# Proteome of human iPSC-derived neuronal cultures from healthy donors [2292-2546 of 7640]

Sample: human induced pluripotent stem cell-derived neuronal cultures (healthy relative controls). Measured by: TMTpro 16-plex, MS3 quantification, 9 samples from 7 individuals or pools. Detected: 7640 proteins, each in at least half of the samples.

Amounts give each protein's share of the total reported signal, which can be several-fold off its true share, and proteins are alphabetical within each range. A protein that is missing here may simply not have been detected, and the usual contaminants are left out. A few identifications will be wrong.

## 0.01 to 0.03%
  ABCC1 Multidrug resistance-associated protein 1 [P33527]
  ACOT9 Acyl-coenzyme A thioesterase 9, mitochondrial [Q9Y305]
  ACP1 Low molecular weight phosphotyrosine protein phosphatase [P24666]
  ACSS2 Acetyl-coenzyme A synthetase, cytoplasmic [Q9NR19]
  AGAP1 Arf-GAP with GTPase, ANK repeat and PH domain-containing protein 1 [Q9UPQ3]
  AIDA Axin interactor, dorsalization-associated protein [Q96BJ3]
  AKAP17A A-kinase anchor protein 17A [Q02040]
  AKT3 RAC-gamma serine/threonine-protein kinase [Q9Y243]
  ANKRD50 Ankyrin repeat domain-containing protein 50 [Q9ULJ7]
  ANXA7 Annexin A7 [P20073]
  ARHGAP17 Rho GTPase-activating protein 17 [Q68EM7]
  ARHGEF18 Rho guanine nucleotide exchange factor 18 [Q6ZSZ5]
  ARMC1 Armadillo repeat-containing protein 1 [Q9NVT9]
  ARMCX3 Armadillo repeat-containing X-linked protein 3 [Q9UH62]
  ARSB Arylsulfatase B [P15848]
  AS3MT Arsenite methyltransferase [Q9HBK9]
  ATP2C1 Calcium-transporting ATPase type 2C member 1 [P98194]
  BACH1 Transcription regulator protein BACH1 [O14867]
  BAG5 BAG family molecular chaperone regulator 5 [Q9UL15]
  BANF1 Barrier-to-autointegration factor [O75531]
  BCKDHB 2-oxoisovalerate dehydrogenase subunit beta, mitochondrial [P21953]
  BCL7A B-cell CLL/lymphoma 7 protein family member A [Q4VC05]
  BPNT2 Golgi-resident adenosine 3',5'-bisphosphate 3'-phosphatase [Q9NX62]
  BRD3 Bromodomain-containing protein 3 [Q15059]
  BRSK1 Serine/threonine-protein kinase BRSK1 [Q8TDC3]
  CAMK4 Calcium/calmodulin-dependent protein kinase type IV [Q16566]
  CAPN5 Calpain-5 [O15484]
  CBL E3 ubiquitin-protein ligase CBL [P22681]
  CCDC12 Coiled-coil domain-containing protein 12 [Q8WUD4]
  CD2BP2 CD2 antigen cytoplasmic tail-binding protein 2 [O95400]
  CDC23 Cell division cycle protein 23 homolog [Q9UJX2]
  CDC42EP4 Cdc42 effector protein 4 [Q9H3Q1]
  CETN2 Centrin-2 [P41208]
  CFDP1 Craniofacial development protein 1 [Q9UEE9]
  CNPY2 Protein canopy homolog 2 [Q9Y2B0]
  CREBBP CREB-binding protein [Q92793]
  CRELD1 Protein disulfide isomerase CRELD1 [Q96HD1]
  CSTB Cystatin-B [P04080]
  CWF19L1 CWF19-like protein 1 [Q69YN2]
  DACH1 Dachshund homolog 1 [Q9UI36]
  DARS2 Aspartate--tRNA ligase, mitochondrial [Q6PI48]
  DCXR L-xylulose reductase [Q7Z4W1]
  DDHD2 Triacylglycerol hydrolase DDHD2 [O94830]
  DENR Density-regulated protein [O43583]
  DIABLO Diablo IAP-binding mitochondrial protein [Q9NR28]
  DLG3 Disks large homolog 3 [Q92796]
  DLG4 Disks large homolog 4 [P78352]
  DNAAF5 Dynein axonemal assembly factor 5 [Q86Y56]
  DNAJC19 Mitochondrial import inner membrane translocase subunit TIM14 [Q96DA6]
  DNTTIP2 Deoxynucleotidyltransferase terminal-interacting protein 2 [Q5QJE6]
  DOCK11 Dedicator of cytokinesis protein 11 [Q5JSL3]
  DRG2 Developmentally-regulated GTP-binding protein 2 [P55039]
  EIF3K Eukaryotic translation initiation factor 3 subunit K [Q9UBQ5]
  EIF6 Eukaryotic translation initiation factor 6 [P56537]
  ELAC2 Zinc phosphodiesterase ELAC protein 2 [Q9BQ52]
  ELMO2 Engulfment and cell motility protein 2 [Q96JJ3]
  ENOPH1 Enolase-phosphatase E1 [Q9UHY7]
  EVL Ena/VASP-like protein [Q9UI08]
  FAM177A1 Protein FAM177A1 [Q8N128]
  FIBP Acidic fibroblast growth factor intracellular-binding protein [O43427]
  FKBP2 Peptidyl-prolyl cis-trans isomerase FKBP2 [P26885]
  FNTA Protein farnesyltransferase/geranylgeranyltransferase type-1 subunit alpha [P49354]
  FRG1 Protein FRG1 [Q14331]
  GHITM Growth hormone-inducible transmembrane protein [Q9H3K2]
  GIT1 ARF GTPase-activating protein GIT1 [Q9Y2X7]
  GMFB Glia maturation factor beta [P60983]
  GNAQ Guanine nucleotide-binding protein G(q) subunit alpha [P50148]
  GNB1 Guanine nucleotide-binding protein G(I)/G(S)/G(T) subunit beta-1 [P62873]
  GNL3L Guanine nucleotide-binding protein-like 3-like protein [Q9NVN8]
  GNPAT Dihydroxyacetone phosphate acyltransferase [O15228]
  GOLM1 Golgi membrane protein 1 [Q8NBJ4]
  GPM6A Neuronal membrane glycoprotein M6-a [P51674]
  GRIP1 Glutamate receptor-interacting protein 1 [Q9Y3R0]
  GSN Gelsolin [P06396]
  GTF2B Transcription initiation factor IIB [Q00403]
  H1-0 Histone H1.0 [P07305]
  HAGH Hydroxyacylglutathione hydrolase, mitochondrial [Q16775]
  HARS2 Histidine--tRNA ligase, mitochondrial [P49590]
  HDHD2 Haloacid dehalogenase-like hydrolase domain-containing protein 2 [Q9H0R4]
  HEATR5B HEAT repeat-containing protein 5B [Q9P2D3]
  HERC1 Probable E3 ubiquitin-protein ligase HERC1 [Q15751]
  HEXA Beta-hexosaminidase subunit alpha [P06865]
  HMG20A High mobility group protein 20A [Q9NP66]
  HPCAL1 Hippocalcin-like protein 1 [P37235]
  INTS10 Integrator complex subunit 10 [Q9NVR2]
  INTS3 Integrator complex subunit 3 [Q68E01]
  IQSEC1 IQ motif and SEC7 domain-containing protein 1 [Q6DN90]
  IRF2BPL Probable E3 ubiquitin-protein ligase IRF2BPL [Q9H1B7]
  ITGB8 Integrin beta-8 [P26012]
  ITPA Inosine triphosphate pyrophosphatase [Q9BY32]
  JUP Junction plakoglobin [P14923]
  KHDRBS3 KH domain-containing, RNA-binding, signal transduction-associated protein 3 [O75525]
  LANCL2 LanC-like protein 2 [Q9NS86]
  LCMT1 Leucine carboxyl methyltransferase 1 [Q9UIC8]
  LEMD2 LEM domain-containing protein 2 [Q8NC56]
  LIMS1 LIM and senescent cell antigen-like-containing domain protein 1 [P48059]
  LMCD1 LIM and cysteine-rich domains protein 1 [Q9NZU5]
  LMNA Prelamin-A/C [P02545]
  LRRFIP1 Leucine-rich repeat flightless-interacting protein 1 [Q32MZ4]
  LSM14A Protein LSM14 homolog A [Q8ND56]
  LUC7L Putative RNA-binding protein Luc7-like 1 [Q9NQ29]
  LZIC Protein LZIC [Q8WZA0]
  MAGI1 Membrane-associated guanylate kinase, WW and PDZ domain-containing protein 1 [Q96QZ7]
  MAN1B1 Endoplasmic reticulum mannosyl-oligosaccharide 1,2-alpha-mannosidase [Q9UKM7]
  MAP2K4 Dual specificity mitogen-activated protein kinase kinase 4 [P45985]
  MAPK3 Mitogen-activated protein kinase 3 [P27361]
  MAPRE3 Microtubule-associated protein RP/EB family member 3 [Q9UPY8]
  MCF2L Guanine nucleotide exchange factor DBS [O15068]
  MED24 Mediator of RNA polymerase II transcription subunit 24 [O75448]
  METAP2 Methionine aminopeptidase 2 [P50579]
  MIA2 Melanoma inhibitory activity protein 2 [Q96PC5]
  MICAL3 [F-actin]-monooxygenase MICAL3 [Q7RTP6]
  MIEN1 Migration and invasion enhancer 1 [Q9BRT3]
  MRPL1 Large ribosomal subunit protein uL1m [Q9BYD6]
  MRPL12 Large ribosomal subunit protein bL12m [P52815]
  MRPL39 Large ribosomal subunit protein mL39 [Q9NYK5]
  MRPS22 Small ribosomal subunit protein mS22 [P82650]
  MTCL2 Microtubule cross-linking factor 2 [O94964]
  MTMR2 Phosphatidylinositol-3,5-bisphosphate 3-phosphatase MTMR2 [Q13614]
  MYG1 MYG1 exonuclease [Q9HB07]
  MYO1C Unconventional myosin-Ic [O00159]
  NADK2 NAD kinase 2, mitochondrial [Q4G0N4]
  NBN Nibrin [O60934]
  NCLN BOS complex subunit NCLN [Q969V3]
  NDUFA7 NADH dehydrogenase [ubiquinone] 1 alpha subcomplex subunit 7 [O95182]
  NDUFAF2 NADH dehydrogenase [ubiquinone] 1 alpha subcomplex assembly factor 2 [Q8N183]
  NDUFAF7 Protein arginine methyltransferase NDUFAF7, mitochondrial [Q7L592]
  NEDD1 Protein NEDD1 [Q8NHV4]
  NFXL1 NF-X1-type zinc finger protein NFXL1 [Q6ZNB6]
  NHERF1 Na(+)/H(+) exchange regulatory cofactor NHE-RF1 [O14745]
  NKIRAS2 NF-kappa-B inhibitor-interacting Ras-like protein 2 [Q9NYR9]
  NOC3L Nucleolar complex protein 3 homolog [Q8WTT2]
  NOL9 Polynucleotide 5'-hydroxyl-kinase NOL9 [Q5SY16]
  NRBP1 Nuclear receptor-binding protein [Q9UHY1]
  NSMCE3 Non-structural maintenance of chromosomes element 3 homolog [Q96MG7]
  NT5C2 Cytosolic purine 5'-nucleotidase [P49902]
  NUDT16L1 Tudor-interacting repair regulator protein [Q9BRJ7]
  NUDT3 Diphosphoinositol polyphosphate phosphohydrolase 1 [O95989]
  NUP37 Nucleoporin Nup37 [Q8NFH4]
  NUP58 Nucleoporin p58/p45 [Q9BVL2]
  ORC3 Origin recognition complex subunit 3 [Q9UBD5]
  ORC5 Origin recognition complex subunit 5 [O43913]
  OSBPL9 Oxysterol-binding protein-related protein 9 [Q96SU4]
  OXA1L Mitochondrial inner membrane protein OXA1L [Q15070]
  PDE12 2',5'-phosphodiesterase 12 [Q6L8Q7]
  PDXP Chronophin [Q96GD0]
  PGAP1 GPI inositol-deacylase [Q75T13]
  PGP Glycerol-3-phosphate phosphatase [A6NDG6]
  PHACTR4 Phosphatase and actin regulator 4 [Q8IZ21]
  PI4KA Phosphatidylinositol 4-kinase alpha [P42356]
  PIGS GPI-anchor transamidase component PIGS [Q96S52]
  PITPNM1 Membrane-associated phosphatidylinositol transfer protein 1 [O00562]
  PLCB3 1-phosphatidylinositol 4,5-bisphosphate phosphodiesterase beta-3 [Q01970]
  PLPBP Pyridoxal phosphate homeostasis protein [O94903]
  PNKP Bifunctional polynucleotide phosphatase/kinase [Q96T60]
  PNP Purine nucleoside phosphorylase [P00491]
  POGLUT1 Protein O-glucosyltransferase 1 [Q8NBL1]
  PPIL4 Peptidyl-prolyl cis-trans isomerase-like 4 [Q8WUA2]
  PPP1R18 Phostensin [Q6NYC8]
  PPP2CA Serine/threonine-protein phosphatase 2A catalytic subunit alpha isoform [P67775]
  PPP2R2A Serine/threonine-protein phosphatase 2A 55 kDa regulatory subunit B alpha isoform [P63151]
  PPP2R5E Serine/threonine-protein phosphatase 2A 56 kDa regulatory subunit epsilon isoform [Q16537]
  PPP4R2 Serine/threonine-protein phosphatase 4 regulatory subunit 2 [Q9NY27]
  PPT1 Palmitoyl-protein thioesterase 1 [P50897]
  PRKAA1 5'-AMP-activated protein kinase catalytic subunit alpha-1 [Q13131]
  PRPF39 Pre-mRNA-processing factor 39 [Q86UA1]
  PRPH Peripherin [P41219]
  PRUNE1 Exopolyphosphatase PRUNE1 [Q86TP1]
  PSMB3 Proteasome subunit beta type-3 [P49720]
  PSME3IP1 PSME3-interacting protein [Q9GZU8]
  PTPRA Receptor-type tyrosine-protein phosphatase alpha [P18433]
  RAB13 Ras-related protein Rab-13 [P51153]
  RABGEF1 Rab5 GDP/GTP exchange factor [Q9UJ41]
  RAD54L2 Helicase ARIP4 [Q9Y4B4]
  RAP1B Ras-related protein Rap-1b [P61224]
  RASSF2 Ras association domain-containing protein 2 [P50749]
  RBBP4 Histone-binding protein RBBP4 [Q09028]
  RBP1 Retinol-binding protein 1 [P09455]
  RDH11 Retinol dehydrogenase 11 [Q8TC12]
  RFC2 Replication factor C subunit 2 [P35250]
  RFC4 Replication factor C subunit 4 [P35249]
  RNF25 E3 ubiquitin-protein ligase RNF25 [Q96BH1]
  RPAP1 RNA polymerase II-associated protein 1 [Q9BWH6]
  RPS20 Small ribosomal subunit protein uS10 [P60866]
  RSBN1 Lysine-specific demethylase 9 [Q5VWQ0]
  RSU1 Ras suppressor protein 1 [Q15404]
  SCAMP1 Secretory carrier-associated membrane protein 1 [O15126]
  SCML2 Sex comb on midleg-like protein 2 [Q9UQR0]
  SDF4 45 kDa calcium-binding protein [Q9BRK5]
  SDHB Succinate dehydrogenase [ubiquinone] iron-sulfur subunit, mitochondrial [P21912]
  SEC11A Signal peptidase complex catalytic subunit SEC11A [P67812]
  SEC62 Translocation protein SEC62 [Q99442]
  SEPTIN11 Septin-11 [Q9NVA2]
  SETD2 Histone-lysine N-methyltransferase SETD2 [Q9BYW2]
  SGTB Small glutamine-rich tetratricopeptide repeat-containing protein beta [Q96EQ0]
  SHROOM2 Protein Shroom2 [Q13796]
  SLC44A2 Choline transporter-like protein 2 [Q8IWA5]
  SLC4A1AP Kanadaptin [Q9BWU0]
  SMAP Small acidic protein [O00193]
  SMNDC1 Survival of motor neuron-related-splicing factor 30 [O75940]
  SNX5 Sorting nexin-5 [Q9Y5X3]
  SORBS2 Sorbin and SH3 domain-containing protein 2 [O94875]
  SPCS2 Signal peptidase complex subunit 2 [Q15005]
  SQLE Squalene monooxygenase [Q14534]
  SRCAP Helicase SRCAP [Q6ZRS2]
  SRM Spermidine synthase [P19623]
  SRSF5 Serine/arginine-rich splicing factor 5 [Q13243]
  STAM2 Signal transducing adapter molecule 2 [O75886]
  STK26 Serine/threonine-protein kinase 26 [Q9P289]
  STRIP1 Striatin-interacting protein 1 [Q5VSL9]
  STX18 Syntaxin-18 [Q9P2W9]
  STX5 Syntaxin-5 [Q13190]
  SV2A Synaptic vesicle glycoprotein 2A [Q7L0J3]
  SYNJ2BP Synaptojanin-2-binding protein [P57105]
  TBL1XR1 F-box-like/WD repeat-containing protein TBL1XR1 [Q9BZK7]
  TDP1 Tyrosyl-DNA phosphodiesterase 1 [Q9NUW8]
  TFIP11 Tuftelin-interacting protein 11 [Q9UBB9]
  TGOLN2 Trans-Golgi network integral membrane protein 2 [O43493]
  TIA1 Cytotoxic granule associated RNA binding protein TIA1 [P31483]
  TIAL1 Nucleolysin TIAR [Q01085]
  TIMM50 Mitochondrial import inner membrane translocase subunit TIM50 [Q3ZCQ8]
  TMED2 Transmembrane emp24 domain-containing protein 2 [Q15363]
  TMEM87A Transmembrane protein 87A [Q8NBN3]
  TPD52 Tumor protein D52 [P55327]
  TRA2B Transformer-2 protein homolog beta [P62995]
  TRAPPC4 Trafficking protein particle complex subunit 4 [Q9Y296]
  TRMT5 tRNA (guanine(37)-N(1))-methyltransferase [Q32P41]
  TRNT1 CCA tRNA nucleotidyltransferase 1, mitochondrial [Q96Q11]
  TSC2 Tuberin [P49815]
  TUBB2A Tubulin beta-2A chain [Q13885]
  TWF1 Twinfilin-1 [Q12792]
  TWF2 Twinfilin-2 [Q6IBS0]
  TXLNG Gamma-taxilin [Q9NUQ3]
  TXNL4A Thioredoxin-like protein 4A [P83876]
  UBE2Q1 Ubiquitin-conjugating enzyme E2 Q1 [Q7Z7E8]
  UBFD1 Ubiquitin domain-containing protein UBFD1 [O14562]
  UBR3 E3 ubiquitin-protein ligase UBR3 [Q6ZT12]
  UBXN6 UBX domain-containing protein 6 [Q9BZV1]
  URB1 Nucleolar pre-ribosomal-associated protein 1 [O60287]
  USP15 Ubiquitin carboxyl-terminal hydrolase 15 [Q9Y4E8]
  VPS16 Vacuolar protein sorting-associated protein 16 homolog [Q9H269]
  VPS53 Vacuolar protein sorting-associated protein 53 homolog [Q5VIR6]
  VWA5A von Willebrand factor A domain-containing protein 5A [O00534]
  WDR18 WD repeat-containing protein 18 [Q9BV38]
  WNK2 Serine/threonine-protein kinase WNK2 [Q9Y3S1]
  XXYLT1 Xyloside xylosyltransferase 1 [Q8NBI6]
  YTHDC1 YTH domain-containing protein 1 [Q96MU7]
  YTHDF2 YTH domain-containing family protein 2 [Q9Y5A9]
  ZC3H7A Zinc finger CCCH domain-containing protein 7A [Q8IWR0]
  ZC3H7B Zinc finger CCCH domain-containing protein 7B [Q9UGR2]
  ZEB1 Zinc finger E-box-binding homeobox 1 [P37275]
  ZFP91 E3 ubiquitin-protein ligase ZFP91 [Q96JP5]
  ZNF346 Zinc finger protein 346 [Q9UL40]
  ZNF687 Zinc finger protein 687 [Q8N1G0]
  ZZEF1 Zinc finger ZZ-type and EF-hand domain-containing protein 1 [O43149]